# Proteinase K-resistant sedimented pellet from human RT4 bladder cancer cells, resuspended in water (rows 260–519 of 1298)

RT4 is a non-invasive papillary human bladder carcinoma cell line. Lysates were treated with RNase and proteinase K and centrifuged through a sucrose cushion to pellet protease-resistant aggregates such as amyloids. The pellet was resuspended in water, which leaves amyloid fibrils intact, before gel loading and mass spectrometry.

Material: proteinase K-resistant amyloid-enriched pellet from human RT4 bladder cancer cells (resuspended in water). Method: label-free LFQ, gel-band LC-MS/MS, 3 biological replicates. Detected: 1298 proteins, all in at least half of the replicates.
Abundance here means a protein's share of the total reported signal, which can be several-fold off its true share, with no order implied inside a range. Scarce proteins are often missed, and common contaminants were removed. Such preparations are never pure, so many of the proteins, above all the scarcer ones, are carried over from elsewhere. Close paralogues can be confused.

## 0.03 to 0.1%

  ABCC4
  ABCD3
  ACACA
  ACAD9
  ACADVL
  ACSL1
  ACSL5
  AGL
  AHR
  AHSA1
  AKR1C1
  ALDH1A3
  ALG10/ALG10B
  ANXA2/ANXA2P2
  AP1M2
  AP1S3
  AP5B1
  ARF4
  ARFGEF1
  ARL1
  ARPC3
  ARPC5
  ASAH1
  ASCC3
  ASS1
  ATG9A
  ATP1A1
  ATP1B1
  ATP5MF
  ATP5MK
  BAX
  BZW1/BZW2
  CAD
  CAPN2
  CCT3
  CCT8
  CD9
  CDS2
  CKAP5
  CLUH
  CPNE3
  CSNK1A1/CSNK1A1L
  CTNND1
  CTSD
  CYB5R3
  CYC1
  CYP51A1
  DCAKD
  DDOST
  DHCR7
  DHRS2
  DHX29
  DIAPH1
  DNAJA2
  DPM1
  DPP3
  DYNLL2/DYNLL1
  EHD4
  EIF2B5
  EIF2S3/EIF2S3B
  EIF3C/EIF3CL
  EIF3M
  EIF4G1
  EIF4G2
  ELP1
  EPB41L1
  EPHX1
  EPRS1
  ERO1A
  EXOC2
  EXOC3
  FARSB
  FBXO22
  FDPS
  FERMT1
  FLNA
  FOCAD
  FRYL
  FTL
  GART
  GDI2
  GEMIN4
  GMDS
  GPAA1
  GPD1L
  GPI
  GPS1
  GSTM3
  GYS1
  HACD3
  HADH
  HBS1L
  HK1
  HM13
  HMGCS2
  HNMT
  HSD17B2
  HSD17B7
  HTT
  IDH3A
  ILVBL
  IPO11
  IPO5
  ITCH
  ITGB4
  JUP
  KDELR1
  KPNB1
  LAMP2
  LMF2
  LPCAT1
  LRBA
  LSS
  LTA4H
  LTN1
  MCM2
  MCM7
  MMS19
  MPDU1
  MROH1
  MRPL21
  MRPL44
  MRPS16
  MSH6
  MT-ND4
  MTHFD1
  MYBBP1A
  MYH14
  NAA25
  NACA/NACA4P
  NAE1
  NARS2
  NCBP1
  NCKAP1
  NDUFA4
  NME2/NME2P1
  NPC1
  NPTN
  NUDT16
  NUP155
  OGFR
  OPA1
  OTULINL
  OXSR1
  PCK2
  PDCD6
  PDS5A
  PEX11B
  PFKP
  PHB1
  PHGDH
  PICALM
  PIGT
  PIK3CB
  POLR2B
  PPCDC
  PPP1CA
  PPP2R2A/PPP2R2D
  PPP6R3
  PRPSAP1
  PSMB2
  PSMC2
  PSMC5
  PSMD1
  PSMD13
  PSMD2
  RAB3GAP1
  RAB3GAP2
  RAB5B
  RFC5
  RHOA
  RNF123
  RPL11
  RPL13
  RPL22L1
  RPL23
  RPL28
  RPL32
  RPLP2
  RPS23
  RPS24
  RPS4Y2/RPS4Y1
  RPS5
  RPSA/RPSA2
  RPTOR
  RRAGA/RRAGB
  RRAGC/RRAGD
  RTN3
  S100P
  SEPTIN2
  SF3B3
  SLC25A11
  SLC25A13
  SLC9A1
  SLIT3
  SNX27
  SPTLC1
  SRP9
  SRPK1
  SRPRA
  SRPRB
  SSBP1
  STRIP2/STRIP1
  SUCLG2
  SYNGR2
  TAP2
  TBC1D15
  TBC1D2
  TBC1D2B
  TBCD
  THBS1
  TMEM167A
  TNPO1
  TNPO3
  TPP2
  TRAM1
  TRAPPC3
  TTC39B
  TTN
  TUBA1C
  TUFM
  TUSC3
  UBE2N
  UBE2O
  UBE2Z
  UBE3A
  UGT1A8/UGT1A9
  UNC45A
  USP24
  VARS1
  VCP
  VPS29
  WASHC4
  WDR26
  YWHAQ
  YWHAZ

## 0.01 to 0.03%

  AKTIP
  ARPC1B
  CDS1
  CLIC4
  DERL1
  DOCK8
  EIF2S1
  FLII
  FRY
  GFPT1
  HERC4
  HSPA8/HSPA2
  ILF2
  LRRC41
  MYO1D
  PRPF6
  RAB32
  RAP1B/RAP1A/RAP1BL
  RO60
  SEMG2
  TIMM44
  TKT
  UBA3
  UBE4A